**Asp-Asn**

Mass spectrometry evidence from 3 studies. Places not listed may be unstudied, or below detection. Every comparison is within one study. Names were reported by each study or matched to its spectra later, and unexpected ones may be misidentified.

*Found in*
- intestinal lumen (Homo sapiens)  1 study
- stool (Homo sapiens)  1 study
- urine (Homo sapiens)  1 study
- cecal contents (Mus musculus)  1 study
- cecal contents (Mus musculus with Eggerthella lenta)  1 study
- large intestine contents (Mus musculus)  1 study
- large intestine contents (Mus musculus with Eggerthella lenta)  1 study
- small intestine contents (Mus musculus)  1 study
- small intestine contents (Mus musculus with Eggerthella lenta)  1 study
- blood serum (Mus musculus)  1 study